Title: Mllt4 Afadin in Mus musculus

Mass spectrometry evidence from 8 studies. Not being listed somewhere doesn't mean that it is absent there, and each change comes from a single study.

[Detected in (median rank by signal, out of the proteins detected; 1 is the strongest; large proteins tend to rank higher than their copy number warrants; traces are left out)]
  MH22a cells: rank 120 of 6300 (1 study)
  ML-1 cells: rank 170 of 7100 (1 study)

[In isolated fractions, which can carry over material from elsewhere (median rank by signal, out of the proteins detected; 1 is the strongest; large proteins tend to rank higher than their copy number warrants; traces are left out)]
  pancreas, soluble fraction: rank 690 of 4000 (1 study)

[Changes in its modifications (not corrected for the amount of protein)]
  S1221 phosphorylation (E9Q852): high KCl (56 mM, 5 min) vs low KCl (5.6 mM, 5 min) [cultured hippocampal neurons from mouse embryos (DIV21)]: 1.7x lower (n=4)
  S1260 phosphorylation (E9Q852): high KCl (56 mM, 5 min) vs low KCl (5.6 mM, 5 min) [cultured hippocampal neurons from mouse embryos (DIV21)]: 1.5x lower (n=4)
  S1439 phosphorylation (E9Q852): high KCl (56 mM, 5 min) vs low KCl (5.6 mM, 5 min) [cultured hippocampal neurons from mouse embryos (DIV21)]: 1.7x lower (n=4)
  S1461 phosphorylation (E9Q9C3): pilocarpine-induced status epilepticus vs mock treatment, both 4 h after, diazepam given to both [hippocampus of adult male C57BL/6N mice]: 1.4x lower (n=4)
  S1484 phosphorylation (E9Q852): high KCl (56 mM, 5 min) vs low KCl (5.6 mM, 5 min) [cultured hippocampal neurons from mouse embryos (DIV21)]: 1.7x lower (n=4)
  S1704 phosphorylation (E9Q852): etoposide (0.5 µM, 4 h) vs untreated [mouse embryonic stem cells grown in SILAC medium]: 1.8x lower (n=2)
  S1755 phosphorylation (E9Q852): etoposide (0.5 µM, 4 h) vs untreated [mouse embryonic stem cells grown in SILAC medium]: 1.5x higher (n=2)
  S1780 phosphorylation (UID9653): 0.1 Gy X-rays vs unirradiated, 0.5 h after irradiation [mouse IB10 embryonic stem cells]: 1.6x lower (n=6)
  S1780 phosphorylation (UID9653): 1 Gy X-rays vs unirradiated, 0.5 h after irradiation [mouse IB10 embryonic stem cells]: 1.5x lower (n=6)
  S1780 phosphorylation (UID9653): 1 Gy X-rays vs unirradiated, 4 h after irradiation, in Xrcc5 (Ku80) knockout cells [Xrcc5 (Ku80) knockout mouse IB10 embryonic stem cells]: 2.3x higher (n=4)
  S1802 phosphorylation (E9Q9C3): pilocarpine-induced status epilepticus vs mock treatment, both 24 h after, diazepam given to both [hippocampus of adult male C57BL/6N mice]: 1.5x higher (n=4)
  S1802 phosphorylation (E9Q9C3): 32 °C vs 37 °C, both in 350 mOsm/l medium [quiescent primary lung fibroblasts from mice, grown to confluence in culture]: 1.8x lower (n=2)
  S181 phosphorylation (E9Q852): high KCl (56 mM, 5 min) vs low KCl (5.6 mM, 5 min) [cultured hippocampal neurons from mouse embryos (DIV21)]: 2.1x higher (n=4)
  S181 phosphorylation (E9Q9C3): 32 °C vs 37 °C, both in 350 mOsm/l medium [quiescent primary lung fibroblasts from mice, grown to confluence in culture]: 3.3x lower (n=2)
  S424 phosphorylation (E9Q9C3): pilocarpine-induced status epilepticus vs mock treatment, both 4 h after, diazepam given to both [hippocampus of adult male C57BL/6N mice]: 1.7x higher (n=4)
  S424 phosphorylation (E9Q9C3): pilocarpine-induced status epilepticus vs mock treatment, both 24 h after, diazepam given to both [hippocampus of adult male C57BL/6N mice]: 1.7x higher (n=4)
  S512 phosphorylation (E9Q9C3): 32 °C vs 37 °C, both in 350 mOsm/l medium [quiescent primary lung fibroblasts from mice, grown to confluence in culture]: 1.6x lower (n=2)
  S557 phosphorylation (E9Q9C3): 32 °C vs 37 °C, both in 350 mOsm/l medium [quiescent primary lung fibroblasts from mice, grown to confluence in culture]: 1.9x lower (n=2)
  T1217 phosphorylation (E9Q852): etoposide (0.5 µM, 4 h) vs untreated [mouse embryonic stem cells grown in SILAC medium]: 2.7x higher (n=2)
  T1217 phosphorylation (E9Q852): high KCl (56 mM, 5 min) vs low KCl (5.6 mM, 5 min) [cultured hippocampal neurons from mouse embryos (DIV21)]: 1.3x lower (n=4)
  T1315 phosphorylation (E9Q852): etoposide (0.5 µM, 4 h) vs untreated [mouse embryonic stem cells grown in SILAC medium]: 1.8x higher (n=2)
  T551 phosphorylation (E9Q852): high KCl (56 mM, 5 min) vs low KCl (5.6 mM, 5 min) [cultured hippocampal neurons from mouse embryos (DIV21)]: 1.5x lower (n=4)